Title: Protein abundance in dry seeds of wild-type Arabidopsis thaliana Col-0 (rows 1–201 of 2815)

Dry mature seeds of the Arabidopsis thaliana reference accession Col-0 were analysed by label-free proteomics. A dry seed is a desiccated, metabolically quiescent embryo surrounded by a thin endosperm and seed coat. It is packed with storage reserves and with protective proteins made late in maturation under the control of the hormone abscisic acid (ABA).

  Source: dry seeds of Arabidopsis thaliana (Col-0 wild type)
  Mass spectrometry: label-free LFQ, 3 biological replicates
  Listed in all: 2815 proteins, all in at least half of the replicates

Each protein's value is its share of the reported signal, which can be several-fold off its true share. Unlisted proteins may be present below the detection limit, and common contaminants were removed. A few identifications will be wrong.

rank	gene	accession	protein	abundance (ppm)	found in
1	AT2S2	P15458	2S seed storage protein 2	86000	3/3
2	AT2S4	P15460	2S seed storage protein 4	70000	3/3
3	AT2S1	P15457	2S seed storage protein 1	34000	3/3
4	At4g25140	P29525	Oleosin 18.5 kDa	30000	3/3
5	At5g40420	Q39165	Oleosin 21.2 kDa	25000	3/3
6	At3g01570	Q9SS98	Oleosin 5	20000	3/3
7	OL2	Q42431	Oleosin 20.3 kDa	20000	3/3
8	LEA29	Q9LW12	Late embryogenesis abundant protein 29	18000	3/3
9	SESA5	Q9FH31	2S seed storage protein 5	18000	3/3
10	PAP85	Q9LUJ7	Vicilin-like seed storage protein At3g22640	13000	3/3
11	CRC	Q96318	12S seed storage protein CRC	12000	3/3
12	AT5G50700	AT5G50700	hydroxysteroid dehydrogenase 1	12000	3/3
13	HSP90-7	Q9STX5	Endoplasmin homolog	12000	3/3
14	CRA1	P15455	12S seed storage protein CRA1	11000	3/3
15	At2g42560	AT2G42560	Seed maturation protein	11000	3/3
16	AT2S3	P15459	2S seed storage protein 3	9900	3/3
17	At1g07930	AT1G07930	GTP binding Elongation factor Tu family protein	9300	3/3
18	OL3	Q43284	Oleosin 14.9 kDa	9000	3/3
19	At3g17520	AT3G17520	Late embryogenesis abundant protein (LEA) family protein	8500	3/3
20	PER1	O04005	1-Cys peroxiredoxin PER1	8500	3/3
21	GAPC1	P25858	Glyceraldehyde-3-phosphate dehydrogenase GAPC1, cytosolic	8000	3/3
22	ATS3	Q9LYP6	Embryo-specific protein ATS3	7100	3/3
23	EM6	Q02973	Em-like protein GEA6	6600	3/3
24	At1g14950	AT1G14950	(thale cress) hypothetical protein	6300	3/3
25	TIP3-1/TIP3-2	P26587	Aquaporin TIP3-1	6200	3/3
26	OBAP2A	Q941A4	Oil body-associated protein 2A	6000	3/3
27	BGLU19	Q9LIF9	Beta-glucosidase 19	5300	3/3
28	OBAP1A	Q9ZVY7	Oil body-associated protein 1A	4900	3/3
29	At2g28490	Q9SK09	Vicilin-like seed storage protein At2g28490	4700	3/3
30	ChlADR1	Q9FZ42	NADPH-dependent aldehyde reductase 1, chloroplastic	4600	3/3
31	CRB	P15456	12S seed storage protein CRB	4300	3/3
32	LTP2	Q9S7I3	Non-specific lipid-transfer protein 2	4200	3/3
33	LEA7	Q96270	Late embryogenesis abundant protein 7	4100	3/3
34	LTPG31	Q8VYI9	Non-specific lipid transfer protein GPI-anchored 31	4100	3/3
35	CYP18-4	Q42406	Peptidyl-prolyl cis-trans isomerase CYP18-4	4000	3/3
36	CYS6	Q8H0X6	Cysteine proteinase inhibitor 6	3900	3/3
37	HSP17.4A	P19036	17.4 kDa class I heat shock protein	3900	3/3
38	APA2	Q8VYL3	Aspartic proteinase A2	3800	3/3
39	At4g36700	F4JQG6	Vicilin-like seed storage protein At4g36700	3800	3/3
40	RPS4B/RPS4A/RPS4D	P49204	Small ribosomal subunit protein eS4y	3500	3/3
41	CAP1	O65902	Cyclase-associated protein 1	3500	3/3
42	At4g21020	AT4G21020	Late embryogenesis abundant protein (LEA) family protein	3400	3/3
43	APA1	O65390	Aspartic proteinase A1	3300	3/3
44	At3g02480	AT3G02480	ABA-response protein	3200	3/3
45	At5g35660	AT5G35660	Uncharacterized protein At5g35660	3200	3/3
46	At1g48990	AT1G48990	F27J15.22	3100	3/3
47	RPL11B/RPL11A	P42794	Large ribosomal subunit protein uL5y/uL5x/uL5w	3000	3/3
48	LTP8	Q9ZPW9	Non-specific lipid-transfer protein 8	2800	3/3
49	PDF1.1/PDF1.2C/PDF1.2A/…	P30224	Defensin-like protein 13	2800	3/3
50	JAL36	Q9LIF8	Jacalin-related lectin 36	2700	3/3
51	MSD2	Q9LYK8	Superoxide dismutase [Mn] 2, mitochondrial	2700	3/3
52	At1g14930	AT1G14930	(thale cress) hypothetical protein	2600	3/3
53	HSP70-4	Q9LHA8	Heat shock 70 kDa protein 4	2600	3/3
54	LEA46	Q9FG31	Late embryogenesis abundant protein 46	2600	3/3
55	CRD	Q9ZWA9	12S seed storage protein CRD	2500	3/3
56	At2g34700	AT2G34700	Pollen Ole e 1 allergen and extensin family protein	2400	3/3
57	PXG1	O81270	Peroxygenase 1	2400	3/3
58	At3g53040	Q9LF88	Late embryogenesis abundant protein At3g53040	2300	3/3
59	rbcL	O03042	Ribulose bisphosphate carboxylase large chain	2300	3/3
60	ATTI7	Q42330	Defensin-like protein 192	2200	3/3
61	At2g15010	Q8VZK8	Probable thionin-2.3	2200	3/3
62	TIC236	F4ISL7	Protein TIC236, chloroplastic	2100	3/3
63	ACT7	P53492	Actin-7	2000	3/3
64	HSP17.7	O81822	17.7 kDa class II heat shock protein	2000	3/3
65	FBA8	Q9LF98	Fructose-bisphosphate aldolase 8, cytosolic	2000	3/3
66	OEP162	Q0WMZ5	Outer envelope pore protein 16-2, chloroplastic	1800	3/3
67	HSP90-3	P51818	Heat shock protein 90-3	1800	3/3
68	At1g14940	AT1G14940	Bet v I/Major latex protein domain-containing protein	1800	3/3
69	At2g25890	AT2G25890	Oleosin	1700	3/3
70	NSP2	O49326	Thiohydroximate-O-sulfate sulfur/sulfate-lyase (nitrile-forming) NSP2	1700	3/3
71	PRXIIE	Q949U7	Peroxiredoxin-2E, chloroplastic	1700	3/3
72	CYP18-3	P34790	Peptidyl-prolyl cis-trans isomerase CYP18-3	1700	3/3
73	RUB2/RUB1	Q8RUC6	Ubiquitin-NEDD8-like protein RUB2	1600	3/3
74	At3g05260	Q9MA93	Glucose and ribitol dehydrogenase homolog 2	1600	3/3
75	NUDT3	Q8L831	Nudix hydrolase 3	1600	3/3
76	ECP63	Q9SKP0	Late embryogenesis abundant protein ECP63	1600	3/3
77	At4g31830	AT4G31830	(thale cress) hypothetical protein	1500	3/3
78	RBCS-2B/RBCS-3B	P10797	Ribulose bisphosphate carboxylase small subunit 2B, chloroplastic	1500	3/3
79	MDH1	P93819	Malate dehydrogenase 1, cytoplasmic	1500	3/3
80	PDF2.1	Q41914	Defensin-like protein 4	1500	3/3
81	NDK1	P39207	Nucleoside diphosphate kinase 1	1400	3/3
82	At5g01300	AT5G01300	PEBP (Phosphatidylethanolamine-binding protein) family protein	1400	3/3
83	LEA	Q96261	Probable dehydrin LEA	1400	3/3
84	At5g38170	AT5G38170	(thale cress) hypothetical protein	1300	3/3
85	RPS12C	Q9SKZ3	Small ribosomal subunit protein eS12y	1300	3/3
86	RAB18	P30185	Dehydrin Rab18	1300	3/3
87	UGP1	P57751	UTP--glucose-1-phosphate uridylyltransferase 1	1300	3/3
88	HTR4/At1g13370/HTR2	P59169	Histone H3.3	1300	3/3
89	RPL9B	P49209	Large ribosomal subunit protein uL6z/uL6y	1300	3/3
90	TSN1	Q8VZG7	Ribonuclease TUDOR 1	1300	3/3
91	ELF5A-3	Q9C505	Eukaryotic translation initiation factor 5A-3	1300	3/3
92	At3g15260	Q9LDA7	Probable protein phosphatase 2C 39	1300	3/3
93	TIL	Q9FGT8	Temperature-induced lipocalin-1	1300	3/3
94	RBG8	Q03251	Glycine-rich RNA-binding protein 8	1300	3/3
95	RAN3/RAN2/RAN1	Q8H156	GTP-binding nuclear protein Ran-3	1200	3/3
96	LOS1	Q9ASR1	Elongation factor 2	1200	3/3
97	CNX1	P29402	Calnexin homolog 1	1200	3/3
98	HSP70-5	Q9S9N1	Heat shock 70 kDa protein 5	1100	3/3
99	SAHH1	O23255	Adenosylhomocysteinase 1	1100	3/3
100	At1g65090	AT1G65090	Nucleolin	1100	3/3
101	AT3G44100.1	AT3G44100.1		1100	3/3
102	CAM7	P59220	Calmodulin-7	1100	3/3
103	RABD2C	Q9SEH3	Ras-related protein RABD2c	1100	3/3
104	PGK1	Q9LD57	Phosphoglycerate kinase 1, chloroplastic	1100	3/3
105	RPS17C/RPS17B/RPS17D/…	Q9SQZ1	Small ribosomal subunit protein eS17x	1100	3/3
106	GRF8	P48348	14-3-3-like protein G-BOX factor 14 kappa	1000	3/3
107	RPP0B/RPP0C/RPP0A	Q42112	Large ribosomal subunit protein uL10y	1000	3/3
108	At1g57720	Q9FVT2	Probable elongation factor 1-gamma 2	1000	3/3
109	HVA22B	Q9SYX7	HVA22-like protein b	1000	3/3
110	PDIL1-1	Q9XI01	Protein disulfide isomerase-like 1-1	1000	3/3
111	KIN14U	Q8W0Y9	Kinesin-like protein KIN-14U	1000	2/3
112	GLX1	O65398	Lactoylglutathione lyase GLX1	1000	3/3
113	At1g60710	Q93ZN2	Probable aldo-keto reductase 4	1000	3/3
114	At5g19510	Q9SCX3	Elongation factor 1-beta 2	990	3/3
115	RBCS-1A	P10795	Ribulose bisphosphate carboxylase small subunit 1A, chloroplastic	970	3/3
116	MOD1	Q9SLA8	Enoyl-[acyl-carrier-protein] reductase [NADH], chloroplastic	970	3/3
117	GAPB	P25857	Glyceraldehyde-3-phosphate dehydrogenase GAPB, chloroplastic	950	3/3
118	RPL5A	Q8LBI1	Large ribosomal subunit protein uL18z	940	3/3
119	At1g07660	P59259	Histone H4	930	3/3
120	SSL9	Q9M1J6	Protein STRICTOSIDINE SYNTHASE-LIKE 9	920	3/3
121	AT4G36600.1	AT4G36600.1		920	3/3
122	PRXQ	Q9LU86	Peroxiredoxin Q, chloroplastic	910	3/3
123	RPS5A	Q9ZUT9	Small ribosomal subunit protein uS7z	910	3/3
124	At5g38160	AT5G38160	(thale cress) hypothetical protein	910	3/3
125	RPS28A	Q9SR73	Small ribosomal subunit protein eS28z/eS28y	900	3/3
126	PGK3	Q9SAJ4	Phosphoglycerate kinase 3, cytosolic	890	3/3
127	At2g38870	AT2G38870	Protease inhibitor	890	3/3
128	At5g01670	AT5G01670	At5g01670	880	3/3
129	BIP2	Q39043	Heat shock 70 kDa protein BIP2	870	3/3
130	BAM5	P25853	Beta-amylase 5	870	3/3
131	CTIMC	P48491	Triosephosphate isomerase, cytosolic	870	3/3
132	CICDH	Q9SRZ6	Cytosolic isocitrate dehydrogenase [NADP]	860	3/3
133	RAB28	Q9LJ97	Late embryogenesis abundant protein 31	860	3/3
134	ENO2	P25696	Bifunctional enolase 2/transcriptional activator	850	3/3
135	RPS20A	P49200	Small ribosomal subunit protein uS10z/uS10x	840	3/3
136	At5g44310	AT5G44310	Late embryogenesis abundant protein (LEA) family protein	840	3/3
137	RPS13B	P59224	Small ribosomal subunit protein uS15y	840	3/3
138	RPS15D	Q9FY64	Small ribosomal subunit protein uS19x	830	3/3
139	RPL10AA	Q8VZB9	Large ribosomal subunit protein uL1z	830	3/3
140	At1g08880/At1g54690/RAT5/…	O04848	Probable histone H2AXa	820	3/3
141	PAG1	O23715	Proteasome subunit alpha type-3	820	3/3
142	PARP3	Q9FK91	Protein ADP-ribosyltransferase PARP3	810	3/3
143	SMP1	Q9LE44	SEED MATURATION PROTEIN 1	800	3/3
144	RPL4A	Q9SF40	Large ribosomal subunit protein uL4z	800	3/3
145	RPS18A	P34788	Small ribosomal subunit protein uS13z/uS13y/uS13x	800	3/3
146	GLB1	Q9ZST4	Nitrogen regulatory protein P-II homolog	790	3/3
147	GLN1-5	Q8GXW5	Glutamine synthetase cytosolic isozyme 1-5	790	3/3
148	XTH25	Q38907	Probable xyloglucan endotransglucosylase/hydrolase protein 25	780	3/3
149	RPS2C	P49688	Small ribosomal subunit protein uS5x	780	3/3
150	RPL14B	Q9T043	Large ribosomal subunit protein eL14y	760	3/3
151	GAPA1	P25856	Glyceraldehyde-3-phosphate dehydrogenase GAPA1, chloroplastic	760	3/3
152	ECP31	Q9LJ95	Late embryogenesis abundant protein 32	760	3/3
153	AAC1	P31167	ADP,ATP carrier protein 1, mitochondrial	740	3/3
154	MS1	O50008	5-methyltetrahydropteroyltriglutamate--homocysteine methyltransferase 1	740	3/3
155	CSD1	P24704	Superoxide dismutase [Cu-Zn] 1	730	3/3
156	At1g54860	AT1G54860	(thale cress) hypothetical protein	730	3/3
157	At1g32060	P25697	Phosphoribulokinase, chloroplastic	720	3/3
158	AVP1	P31414	Pyrophosphate-energized vacuolar membrane proton pump 1	720	3/3
159	PDIL2-1	O22263	Protein disulfide-isomerase like 2-1	720	3/3
160	RPL18AB	P51418	Large ribosomal subunit protein eL20y	710	3/3
161	P23-1	Q8L7U4	Co-chaperone protein p23-1	710	3/3
162	At1g04560	AT1G04560	AWPM-19-like family protein	710	3/3
163	At5g02240	Q94EG6	Uncharacterized protein At5g02240	700	3/3
164	At3g15280	AT3G15280	(thale cress) hypothetical protein	690	3/3
165	PRXIIB	Q9XEX2	Peroxiredoxin-2B	690	3/3
166	EBP1	Q96327	ERBB-3 BINDING PROTEIN 1	690	3/3
167	FBA6	Q9SJQ9	Fructose-bisphosphate aldolase 6, cytosolic	680	3/3
168	RPS16C/RPS16A	Q42340	Small ribosomal subunit protein uS9x	680	3/3
169	PLAT2	Q9SIE7	PLAT domain-containing protein 2	670	3/3
170	MLP31	Q941R6	MLP-like protein 31	660	3/3
171	RPL12B	Q9LFH5	Large ribosomal subunit protein uL11y	660	3/3
172	ACO1	Q42560	Aconitate hydratase 1	650	3/3
173	At2g21820	AT2G21820	At2g21820	640	3/3
174	GAPC2	Q9FX54	Glyceraldehyde-3-phosphate dehydrogenase GAPC2, cytosolic	640	3/3
175	WEB1	O48724	Protein WEAK CHLOROPLAST MOVEMENT UNDER BLUE LIGHT 1	630	3/3
176	RPS21B	Q9M337	Small ribosomal subunit protein eS21z	630	3/3
177	RPL17B	P51413	Large ribosomal subunit protein uL22y	630	3/3
178	RPL23A	P49690	Large ribosomal subunit protein uL14x/uL14z/uL14y	620	3/3
179	PXG2	Q9FLN9	Peroxygenase 2	620	3/3
180	KAS1	P52410	3-oxoacyl-[acyl-carrier-protein] synthase I, chloroplastic	620	3/3
181	RPL34B	Q9FE65	Large ribosomal subunit protein eL34y	620	3/3
182	RPL13B	P41127	Large ribosomal subunit protein eL13z	610	3/3
183	RPS9B	Q9LXG1	Small ribosomal subunit protein uS4z	610	3/3
184	AAE3	Q9SMT7	Oxalate--CoA ligase	610	3/3
185	atp1arabC	atp1arabC		610	3/3
186	RPS3AB	Q42262	Small ribosomal subunit protein eS1y	610	3/3
187	AT4G12290.2	AT4G12290.2		610	3/3
188	ADH1	P06525	Alcohol dehydrogenase class-P	610	3/3
189	LEA18	Q96273	Late embryogenesis abundant protein 18	600	3/3
190	HSP70-1	P22953	Heat shock 70 kDa protein 1	600	3/3
191	APA3	Q9XEC4	Aspartic proteinase A3	600	3/3
192	LTI65	Q04980	Low-temperature-induced 65 kDa protein	590	3/3
193	GSTU20	Q8L7C9	Glutathione S-transferase U20	580	3/3
194	AT1G16850.1	AT1G16850.1		570	3/3
195	At3g18570	AT3G18570	Oleosin family protein	570	3/3
196	PED1	Q56WD9	3-ketoacyl-CoA thiolase 2, peroxisomal	570	3/3
197	At1g09640	O04487	Probable elongation factor 1-gamma 1	570	3/3
198	ALDH2B4	Q9SU63	Aldehyde dehydrogenase family 2 member B4, mitochondrial	560	3/3
199	CYP19-1	Q38900	Peptidyl-prolyl cis-trans isomerase CYP19-1	550	3/3
200	SUS3	Q9M111	Sucrose synthase 3	550	3/3
201	NADP-ME1	O82191	NADP-dependent malic enzyme 1	550	3/3

The top of the list is what a dry Brassicaceae seed should contain: 2S albumins (napins), 12S cruciferins (CRA1, CRB, CRC), several oleosins and oil-body-associated proteins, and late embryogenesis abundant proteins such as LEA29 and EM6. Photosynthetic proteins such as psaA and LHCB4.1 are present only at very low levels, as expected once the seed has degreened during maturation.